TRAES_3BF016200170CFD_c1 Hyaluronan/mRNA-binding protein domain-containing protein, Triticum aestivum [A0A077S2Z7]

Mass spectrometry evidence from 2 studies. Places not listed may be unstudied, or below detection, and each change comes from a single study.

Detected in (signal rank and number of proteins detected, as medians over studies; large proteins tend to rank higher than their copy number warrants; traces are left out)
- leaf; rank 2300 of 4100 (1 study)
- root; rank 4200 of 6100 (1 study)

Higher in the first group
- drought (20% PEG-6000, 8 days) vs control [leaves of hydroponically grown wheat seedlings (cultivar Leningradskaya 6)]: 2.3x (n=3)